## Polar lung metabolites after ozone versus air exposure in antibiotic-treated male C57BL/6J mice

Mice received ampicillin, neomycin, metronidazole and vancomycin in their drinking water for two weeks to deplete gut bacteria. They then breathed room air or 2 ppm ozone for three hours, and lungs were collected a day later. The comparison asks how ozone changes lung metabolites when the microbiota is largely removed.

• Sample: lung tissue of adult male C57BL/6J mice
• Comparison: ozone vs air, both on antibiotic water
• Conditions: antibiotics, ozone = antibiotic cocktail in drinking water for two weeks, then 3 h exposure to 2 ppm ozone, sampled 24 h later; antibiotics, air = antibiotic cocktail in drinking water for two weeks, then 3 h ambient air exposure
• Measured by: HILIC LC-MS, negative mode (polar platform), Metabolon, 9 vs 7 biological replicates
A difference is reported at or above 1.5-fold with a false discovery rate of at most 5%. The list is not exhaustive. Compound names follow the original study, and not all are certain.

Of 94 compounds compared, 2 were higher and 1 lower in “antibiotics, ozone” than in “antibiotics, air”.

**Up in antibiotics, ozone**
Compound	Fold	Consistent replicates	q
p-Cresol sulfate	25×	9/9	0.002
Orotic acid	1.7×	9/9	0.01

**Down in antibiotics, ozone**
Name	Fold	Consistent replicates	q
2-Hydroxyisovaleric acid	1.6×	9/9	0.01

p-Cresol sulfate rises strongly after ozone even in antibiotic-treated mice, and orotic acid is modestly higher. 2-Hydroxyisovaleric acid is lower. Lung tissue contains blood and ozone makes the lung leakier to plasma, so circulating metabolites can contribute.